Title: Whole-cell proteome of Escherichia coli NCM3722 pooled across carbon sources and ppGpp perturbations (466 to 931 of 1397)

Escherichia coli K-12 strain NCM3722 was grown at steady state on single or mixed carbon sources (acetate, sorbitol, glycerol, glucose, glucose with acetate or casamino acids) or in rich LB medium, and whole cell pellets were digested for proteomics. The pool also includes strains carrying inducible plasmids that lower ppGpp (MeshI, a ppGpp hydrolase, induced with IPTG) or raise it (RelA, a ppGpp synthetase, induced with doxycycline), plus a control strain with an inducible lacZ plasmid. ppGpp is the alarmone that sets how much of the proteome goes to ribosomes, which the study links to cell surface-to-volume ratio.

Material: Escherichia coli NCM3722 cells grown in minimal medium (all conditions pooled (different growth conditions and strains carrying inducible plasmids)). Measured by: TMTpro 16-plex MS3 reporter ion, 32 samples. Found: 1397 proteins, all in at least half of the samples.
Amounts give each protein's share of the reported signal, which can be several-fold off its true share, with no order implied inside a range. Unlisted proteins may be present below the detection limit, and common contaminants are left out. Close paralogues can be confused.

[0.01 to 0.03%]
ackA Acetate kinase
acnA Aconitate hydratase A
acrB Multidrug efflux pump subunit AcrB
acs Acetyl-coenzyme A synthetase
acuI Probable acrylyl-CoA reductase AcuI
amn AMP nucleosidase
apt Adenine phosphoribosyltransferase
argE Acetylornithine deacetylase
argR Arginine repressor
aroB 3-dehydroquinate synthase
aroC Chorismate synthase
aroD 3-dehydroquinate dehydratase
aroF Phospho-2-dehydro-3-deoxyheptonate aldolase, Tyr-sensitive
atpB ATP synthase subunit a
azoR FMN-dependent NADH:quinone oxidoreductase
bglA 6-phospho-beta-glucosidase BglA
bglX Periplasmic beta-glucosidase
bioB Biotin synthase
bioD1 ATP-dependent dethiobiotin synthetase BioD 1
btuE Thioredoxin/glutathione peroxidase BtuE
cheA Chemotaxis protein CheA
cheW Chemotaxis protein CheW
clpA ATP-dependent Clp protease ATP-binding subunit ClpA
clpP ATP-dependent Clp protease proteolytic subunit
coaA Pantothenate kinase
corC Magnesium and cobalt efflux protein CorC
cpoB Cell division coordinator CpoB
cpxR Transcriptional regulatory protein CpxR
cyoB Cytochrome bo(3) ubiquinol oxidase subunit 1
cysQ 3'(2'),5'-bisphosphate nucleotidase CysQ
dacC D-alanyl-D-alanine carboxypeptidase DacC
darP Dual-action ribosomal maturation protein DarP
dcd dCTP deaminase
ddlA D-alanine--D-alanine ligase A
dksA RNA polymerase-binding transcription factor DksA
dld Quinone-dependent D-lactate dehydrogenase
dnaN Beta sliding clamp
dolP Outer membrane lipoprotein DolP
dsbC Thiol:disulfide interchange protein DsbC
dut Deoxyuridine 5'-triphosphate nucleotidohydrolase
elaB Protein ElaB
exbB Biopolymer transport protein ExbB
exbD Biopolymer transport protein ExbD
fabF 3-oxoacyl-[acyl-carrier-protein] synthase 2
fabH Beta-ketoacyl-[acyl-carrier-protein] synthase III
fabZ 3-hydroxyacyl-[acyl-carrier-protein] dehydratase FabZ
fadB Fatty acid oxidation complex subunit alpha
fadL Long-chain fatty acid transport protein
fbaB Fructose-bisphosphate aldolase class 1
fdx 2Fe-2S ferredoxin
fepB Ferric enterobactin-binding periplasmic protein FepB
fldA Flavodoxin 1
flu Antigen 43
fnr Fumarate and nitrate reduction regulatory protein
folD Bifunctional protein FolD
folP Dihydropteroate synthase
folX Dihydroneopterin triphosphate 2'-epimerase
fpr Flavodoxin/ferredoxin--NADP reductase
ftnA Bacterial non-heme ferritin
fumC Fumarate hydratase class II
galM Aldose 1-epimerase
gcvP Glycine dehydrogenase (decarboxylating)
ghrA Glyoxylate/hydroxypyruvate reductase A
glcB Malate synthase G
glk Glucokinase
glmM Phosphoglucosamine mutase
glmU Bifunctional protein GlmU
glnB Nitrogen regulatory protein P-II 1
gloC Hydroxyacylglutathione hydrolase GloC
glpD Aerobic glycerol-3-phosphate dehydrogenase
glpK Glycerol kinase
glrR Transcriptional regulatory protein GlrR
glyQ Glycine--tRNA ligase alpha subunit
gpt Xanthine-guanine phosphoribosyltransferase
gshA Glutamate--cysteine ligase
gsiB Glutathione-binding protein GsiB
gstA Glutathione S-transferase GstA
hcxB Hydroxycarboxylate dehydrogenase B
helD DNA helicase IV
hemB Delta-aminolevulinic acid dehydratase
hemC Porphobilinogen deaminase
hemY Protein HemY
hflK Modulator of FtsH protease HflK
hflX GTPase HflX
hinT Purine nucleoside phosphoramidase
hisI Histidine biosynthesis bifunctional protein HisIE
hisP Histidine/lysine/arginine/ornithine transport ATP-binding protein HisP
hpt Hypoxanthine phosphoribosyltransferase
hscA Chaperone protein HscA
hsdM Type I restriction enzyme EcoKI methylase subunit
hslO 33 kDa chaperonin
hxpB Hexitol phosphatase B
iaaA Isoaspartyl peptidase
ilvG Putative acetolactate synthase isozyme 2 large subunit
ilvH Acetolactate synthase isozyme 3 small subunit
ilvI Acetolactate synthase isozyme 3 large subunit
ilvM Acetolactate synthase isozyme 2 small subunit
ilvN Acetolactate synthase isozyme 1 small subunit
iscR HTH-type transcriptional regulator IscR
katE Catalase HPII
kdgR HTH-type transcriptional regulator KdgR
ldhA D-lactate dehydrogenase
livG High-affinity branched-chain amino acid transport ATP-binding protein LivG
lolA Outer-membrane lipoprotein carrier protein
lolB Outer-membrane lipoprotein LolB
lpoA Penicillin-binding protein activator LpoA
lptA Lipopolysaccharide export system protein LptA
lptB Lipopolysaccharide export system ATP-binding protein LptB
lpxA Acyl-[acyl-carrier-protein]--UDP-N-acetylglucosamine O-acyltransferase
ltaE Low specificity L-threonine aldolase
maeA NAD-dependent malic enzyme
maeB NADP-dependent malic enzyme
map Methionine aminopeptidase
mdaB NADPH:quinone oxidoreductase MdaB
mdoG Glucans biosynthesis protein G
menB 1,4-dihydroxy-2-naphthoyl-CoA synthase
metAS Homoserine O-succinyltransferase
metB Cystathionine gamma-synthase
metL Bifunctional aspartokinase/homoserine dehydrogenase 2
miaB tRNA-2-methylthio-N(6)-dimethylallyladenosine synthase
mlaC Intermembrane phospholipid transport system binding protein MlaC
mlaD Intermembrane phospholipid transport system binding protein MlaD
mnmA tRNA-specific 2-thiouridylase MnmA
moaB Molybdenum cofactor biosynthesis protein B
modA Molybdate-binding protein ModA
modF ABC transporter ATP-binding protein ModF
mrp Iron-sulfur cluster carrier protein
msyB Acidic protein MsyB
mtlD Mannitol-1-phosphate 5-dehydrogenase
mukB Chromosome partition protein MukB
murA UDP-N-acetylglucosamine 1-carboxyvinyltransferase
murE UDP-N-acetylmuramoyl-L-alanyl-D-glutamate--2,6-diaminopimelate ligase
nadB L-aspartate oxidase
nagA N-acetylglucosamine-6-phosphate deacetylase
narL Nitrate/nitrite response regulator protein NarL
ndh Type II NADH:quinone oxidoreductase
nlpA Lipoprotein 28
nlpD Murein hydrolase activator NlpD
nuoE NADH-quinone oxidoreductase subunit E
oppD Oligopeptide transport ATP-binding protein OppD
orn Oligoribonuclease
panB 3-methyl-2-oxobutanoate hydroxymethyltransferase
parC DNA topoisomerase 4 subunit A
pdxB Erythronate-4-phosphate dehydrogenase
pepA Cytosol aminopeptidase
pepB Peptidase B
pepP Xaa-Pro aminopeptidase
pepQ Xaa-Pro dipeptidase
pfkB ATP-dependent 6-phosphofructokinase isozyme 2
pheA Bifunctional chorismate mutase/prephenate dehydratase
plsB Glycerol-3-phosphate acyltransferase
pncB Nicotinate phosphoribosyltransferase
ppiC Peptidyl-prolyl cis-trans isomerase C
ppnN Pyrimidine/purine nucleotide 5'-monophosphate nucleosidase
ppnP Pyrimidine/purine nucleoside phosphorylase
pqqL Probable zinc protease PqqL
prc Tail-specific protease
proA Gamma-glutamyl phosphate reductase
proC Pyrroline-5-carboxylate reductase
proP Proline/betaine transporter
proQ RNA chaperone ProQ
pssA CDP-diacylglycerol--serine O-phosphatidyltransferase PssA
pth Peptidyl-tRNA hydrolase
ptsG PTS system glucose-specific EIICB component
ptsN Nitrogen regulatory protein
purE N5-carboxyaminoimidazole ribonucleotide mutase
purF Amidophosphoribosyltransferase
purK N5-carboxyaminoimidazole ribonucleotide synthase
purR HTH-type transcriptional repressor PurR
purU Formyltetrahydrofolate deformylase
pyrB Aspartate carbamoyltransferase catalytic subunit
pyrE Orotate phosphoribosyltransferase
pyrF Orotidine 5'-phosphate decarboxylase
pyrI Aspartate carbamoyltransferase regulatory chain
qorA Quinone oxidoreductase 1
raiA Ribosome-associated inhibitor A
rbfA 30S ribosome-binding factor
rbsK Ribokinase
rcnB Nickel/cobalt homeostasis protein RcnB
rcsB Transcriptional regulatory protein RcsB
rcsF Outer membrane lipoprotein RcsF
rdgB dITP/XTP pyrophosphatase
rdgC Recombination-associated protein RdgC
ribA GTP cyclohydrolase-2
ribD Riboflavin biosynthesis protein RibD
rimM Ribosome maturation factor RimM
rlpA Endolytic peptidoglycan transglycosylase RlpA
rluB Ribosomal large subunit pseudouridine synthase B
rnc Ribonuclease 3
rodZ Cytoskeleton protein RodZ
rpmE Large ribosomal subunit protein bL31
rraB Regulator of ribonuclease activity B
rseB Sigma-E factor regulatory protein RseB
rsfS Ribosomal silencing factor RsfS
rstA Transcriptional regulatory protein RstA
secD Protein translocase subunit SecD
selD Selenide, water dikinase
seqA Negative modulator of initiation of replication
solA N-methyl-L-tryptophan oxidase
speE Polyamine aminopropyltransferase
srlE PTS system glucitol/sorbitol-specific EIIB component
ssb Single-stranded DNA-binding protein
sseA 3-mercaptopyruvate sulfurtransferase
sufA Iron-sulfur cluster assembly protein SufA
tar Methyl-accepting chemotaxis protein II
tatA Sec-independent protein translocase protein TatA
tcyP L-cystine transporter TcyP
thiB Thiamine-binding periplasmic protein
thiD Hydroxymethylpyrimidine/phosphomethylpyrimidine kinase
thiM Hydroxyethylthiazole kinase
thyA Thymidylate synthase
topA DNA topoisomerase 1
trmJ tRNA (cytidine/uridine-2'-O-)-methyltransferase TrmJ
truD tRNA pseudouridine synthase D
tyrA T-protein
ubiK Ubiquinone biosynthesis accessory factor UbiK
udp Uridine phosphorylase
usg USG-1 protein
ushA Protein UshA
uspD Universal stress protein D
uspE Universal stress protein E
uxaC Uronate isomerase
uxuA Mannonate dehydratase
xseB Exodeoxyribonuclease 7 small subunit
yahK Aldehyde reductase YahK
ybaK Cys-tRNA(Pro)/Cys-tRNA(Cys) deacylase YbaK
ybhC Putative acyl-CoA thioester hydrolase YbhC
ybiS Probable L,D-transpeptidase YbiS
ybiX PKHD-type hydroxylase YbiX
ycaO Ribosomal protein S12 methylthiotransferase accessory factor YcaO
yccU Uncharacterized protein YccU
ycdX Probable phosphatase YcdX
ycdY Chaperone protein YcdY
yceH UPF0502 protein YceH
yciT Uncharacterized HTH-type transcriptional regulator YciT
ydhR Putative monooxygenase YdhR
yecD Isochorismatase family protein YecD
yedD Uncharacterized lipoprotein YedD
yeiP Elongation factor P-like protein
yfcD Uncharacterized Nudix hydrolase YfcD
yfcE Phosphodiesterase YfcE
yfgD Uncharacterized protein YfgD
yggE Uncharacterized protein YggE
ygiB UPF0441 protein YgiB
ygiC Putative acid--amine ligase YgiC
ygiM Uncharacterized protein YgiM
ygiN Probable quinol monooxygenase YgiN
ygiW Protein YgiW
yhdP Intermembrane phospholipid transporter YhdP
yiaF Uncharacterized protein YiaF
yicC Endoribonuclease YicC
yigB 5-amino-6-(5-phospho-D-ribitylamino)uracil phosphatase YigB
yihI Der GTPase-activating protein YihI
yjeI Uncharacterized protein YjeI
ynfB UPF0482 protein YnfB
ynhG Probable L,D-transpeptidase YnhG
yqjH NADPH-dependent ferric-chelate reductase
yqjI Transcriptional regulator YqjI
zapB Cell division protein ZapB

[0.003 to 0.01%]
aceB Malate synthase A
allR HTH-type transcriptional repressor AllR
anmK Anhydro-N-acetylmuramic acid kinase
argA Amino-acid acetyltransferase
argP HTH-type transcriptional regulator ArgP
aroH Phospho-2-dehydro-3-deoxyheptonate aldolase, Trp-sensitive
aspA Aspartate ammonia-lyase
astC Succinylornithine transaminase
atpE ATP synthase subunit c
baeR Transcriptional regulatory protein BaeR
bepA Beta-barrel assembly-enhancing protease
btuR Corrinoid adenosyltransferase
cfa Cyclopropane-fatty-acyl-phospholipid synthase
cheY Chemotaxis protein CheY
cheZ Protein phosphatase CheZ
cmk Cytidylate kinase
codA Cytosine deaminase
cohE Prophage repressor CohE
cra Catabolite repressor/activator
cspB Cold shock-like protein CspB
cysB HTH-type transcriptional regulator CysB
cysC Adenylyl-sulfate kinase
cysM Cysteine synthase B
ddlB D-alanine--D-alanine ligase B
deaD ATP-dependent RNA helicase DeaD
def Peptide deformylase
degQ Periplasmic pH-dependent serine endoprotease DegQ
deoC Deoxyribose-phosphate aldolase
der GTPase Der
dhaM PEP-dependent dihydroxyacetone kinase, phosphoryl donor subunit DhaM
diaA DnaA initiator-associating protein DiaA
dnaA Chromosomal replication initiator protein DnaA
dps DNA protection during starvation protein
elbB Glyoxalase ElbB
emrA Multidrug export protein EmrA
engB Probable GTP-binding protein EngB
era GTPase Era
fbp Fructose-1,6-bisphosphatase class 1
fdhE Protein FdhE
fes Iron(III) enterobactin esterase
fis DNA-binding protein Fis
fliA RNA polymerase sigma factor FliA
folC Dihydrofolate synthase/folylpolyglutamate synthase
frmR Transcriptional repressor FrmR
fruB Multiphosphoryl transfer protein
ftsE Cell division ATP-binding protein FtsE
ftsN Cell division protein FtsN
fumD Fumarase D
gabD Succinate-semialdehyde dehydrogenase [NADP(+)] GabD
galE UDP-glucose 4-epimerase
gcvT Aminomethyltransferase
glcG Protein GlcG
glnE Bifunctional glutamine synthetase adenylyltransferase/adenylyl-removing enzyme
glnQ Glutamine transport ATP-binding protein GlnQ
gloB Hydroxyacylglutathione hydrolase GloB
glpQ Glycerophosphodiester phosphodiesterase, periplasmic
gltL Glutamate/aspartate import ATP-binding protein GltL
gmk Guanylate kinase
gpmB Probable phosphoglycerate mutase GpmB
gshB Glutathione synthetase
gstB Glutathione S-transferase GstB
hchA Protein/nucleic acid deglycase 1
hemE Uroporphyrinogen decarboxylase
htpX Protease HtpX
hxpA Hexitol phosphatase A
ibaG Acid stress protein IbaG
ibpA Small heat shock protein IbpA
ilvB Acetolactate synthase isozyme 1 large subunit
iscA Iron-binding protein IscA
ispB Octaprenyl diphosphate synthase
ispF 2-C-methyl-D-erythritol 2,4-cyclodiphosphate synthase
ispH 4-hydroxy-3-methylbut-2-enyl diphosphate reductase
ivy Inhibitor of vertebrate lysozyme
kbl 2-amino-3-ketobutyrate coenzyme A ligase
kdsB 3-deoxy-manno-octulosonate cytidylyltransferase
kdsC 3-deoxy-D-manno-octulosonate 8-phosphate phosphatase KdsC
lacI Lactose operon repressor
lepA Elongation factor 4
lipA Lipoyl synthase
lptM LPS-assembly lipoprotein LptM
lysA Diaminopimelate decarboxylase
metC Cystathionine beta-lyase MetC
metJ Met repressor
mfd Transcription-repair-coupling factor
minC Septum site-determining protein MinC
mlaA Intermembrane phospholipid transport system lipoprotein MlaA
mltA Membrane-bound lytic murein transglycosylase A
mog Molybdopterin adenylyltransferase
mpl UDP-N-acetylmuramate--L-alanyl-gamma-D-glutamyl-meso-2,6-diaminoheptandioate ligase
mscS Small-conductance mechanosensitive channel
msrB Peptide methionine sulfoxide reductase MsrB
nadR Trifunctional NAD biosynthesis/regulator protein NadR
nagB Glucosamine-6-phosphate deaminase
nagD Ribonucleotide monophosphatase NagD
nagZ Beta-hexosaminidase
nanR HTH-type transcriptional repressor NanR
nfo Endonuclease 4
nfsA Oxygen-insensitive NADPH nitroreductase
nrdE Ribonucleoside-diphosphate reductase 2 subunit alpha
nrdF Ribonucleoside-diphosphate reductase 2 subunit beta
nudE ADP compounds hydrolase NudE
nuoI NADH-quinone oxidoreductase subunit I
obgE GTPase ObgE/CgtA
pdxH Pyridoxine/pyridoxamine 5'-phosphate oxidase
pdxJ Pyridoxine 5'-phosphate synthase
pdxK Pyridoxine/pyridoxal/pyridoxamine kinase
pdxY Pyridoxal kinase PdxY
pepT Peptidase T
pmbA Metalloprotease PmbA
polA DNA polymerase I
potF Putrescine-binding periplasmic protein PotF
poxB Pyruvate dehydrogenase [ubiquinone]
prmA Ribosomal protein L11 methyltransferase
prmB Ribosomal protein uL3 glutamine methyltransferase
proXp-y Multifunctional Ser/Thr-tRNA deacylase ProXp-y
pstB Phosphate import ATP-binding protein PstB
ptrA Protease 3
pyrC Dihydroorotase
pyrD Dihydroorotate dehydrogenase (quinone)
rbsD D-ribose pyranase
relA GTP pyrophosphokinase
relB Antitoxin RelB
ribB 3,4-dihydroxy-2-butanone 4-phosphate synthase
rimO Ribosomal protein uS12 methylthiotransferase RimO
rlmB 23S rRNA (guanosine-2'-O-)-methyltransferase RlmB
rlmL Ribosomal RNA large subunit methyltransferase K/L
rlmN Dual-specificity RNA methyltransferase RlmN
rnr Ribonuclease R
rob Right origin-binding protein
roxA Ribosomal protein uL16 3-hydroxylase
rsmA Ribosomal RNA small subunit methyltransferase A
rsmC Ribosomal RNA small subunit methyltransferase C
rsuA Ribosomal small subunit pseudouridine synthase A
sad Succinate semialdehyde dehydrogenase [NAD(P)+] Sad
slt Soluble lytic murein transglycosylase
slyD FKBP-type peptidyl-prolyl cis-trans isomerase SlyD
sohB Probable protease SohB
speD S-adenosylmethionine decarboxylase proenzyme
spy Periplasmic chaperone Spy
sra Stationary-phase-induced ribosome-associated protein
srkA Stress response kinase A
srlD Sorbitol-6-phosphate 2-dehydrogenase
srmB ATP-dependent RNA helicase SrmB
sufB Iron-sulfur cluster assembly protein SufB
sufS Cysteine desulfurase
tap Methyl-accepting chemotaxis protein IV
tatE Sec-independent protein translocase protein TatE
tcyN L-cystine transport system ATP-binding protein TcyN
tktB Transketolase 2
tolQ Tol-Pal system protein TolQ
trmA tRNA/tmRNA (uracil-C(5))-methyltransferase
trmB tRNA (guanine-N(7)-)-methyltransferase
trxC Thioredoxin 2
tsaC Threonylcarbamoyl-AMP synthase
tsaD tRNA N6-adenosine threonylcarbamoyltransferase
ubiE Ubiquinone/menaquinone biosynthesis C-methyltransferase UbiE
uspF Universal stress protein F
uup ATP-binding protein Uup
wzzE ECA polysaccharide chain length modulation protein
xthA Exodeoxyribonuclease III
yahO Uncharacterized protein YahO
ybhA Pyridoxal phosphate phosphatase YbhA
ybiB Uncharacterized protein YbiB
ybjP Uncharacterized lipoprotein YbjP
yceB Uncharacterized lipoprotein YceB
ycfP UPF0227 protein YcfP
ycgL Protein YcgL
ycgM Oxaloacetate tautomerase YcgM
yciK Uncharacterized oxidoreductase YciK
ydcF Protein YdcF
ydcH Uncharacterized protein YdcH
ydcL Uncharacterized lipoprotein YdcL
ydiJ D-2-hydroxyglutarate dehydrogenase
yeaG Serine/threonine kinase YeaG
yebF Protein YebF
yebG Uncharacterized protein YebG
yebY Uncharacterized protein YebY
yecJ Uncharacterized protein YecJ
yeeZ Protein YeeZ
yehZ Glycine betaine-binding protein YehZ
yeiR Zinc chaperone YeiR
yejK Nucleoid-associated protein YejK
yfcL Uncharacterized protein YfcL
yfeX Dye-decolorizing peroxidase YfeX
yfeY Uncharacterized protein YfeY
yffS Uncharacterized protein YffS
yfhM Alpha-2-macroglobulin
yfiF Uncharacterized tRNA/rRNA methyltransferase YfiF
ygfB UPF0149 protein YgfB
yggL Uncharacterized protein YggL
yggN Uncharacterized protein YggN
yggS Pyridoxal phosphate homeostasis protein
ygiF Inorganic triphosphatase
yhhX Uncharacterized oxidoreductase YhhX
yhiI Uncharacterized protein YhiI
yhjJ Protein YhjJ
yiaD Probable lipoprotein YiaD
yibT Uncharacterized protein YibT
yidA Sugar phosphatase YidA
yjdC HTH-type transcriptional regulator YjdC
yjdM Protein YjdM
yjiA Zinc chaperone YjiA
yqgE UPF0301 protein YqgE
yqhD NADPH-dependent aldehyde reductase YqhD
yrdA Protein YrdA
zapA Cell division protein ZapA
znuC Zinc import ATP-binding protein ZnuC